Title: Drosophila melanogaster cystathionine gamma-lyase (Cth)

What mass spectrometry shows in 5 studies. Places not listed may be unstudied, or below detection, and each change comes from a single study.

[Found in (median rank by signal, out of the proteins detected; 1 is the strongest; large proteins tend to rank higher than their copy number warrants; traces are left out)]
- prepupa; no. 200 of 6900 (1 study)
- embryo; no. 130 of 1600 (1 study)
- larva; no. 340 of 5100 (2 studies, 300 to 380)
- testis; no. 610 of 5700 (1 study)
- S2 cells; no. 350 of 1400 (1 study)
- S2 cells (Drosophila melanogaster with Cricket paralysis virus); no. 360 of 1400 (1 study)

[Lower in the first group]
- Drosophila melanogaster prepupae; Lsp2 knockdown vs control: 1.6× (n=6)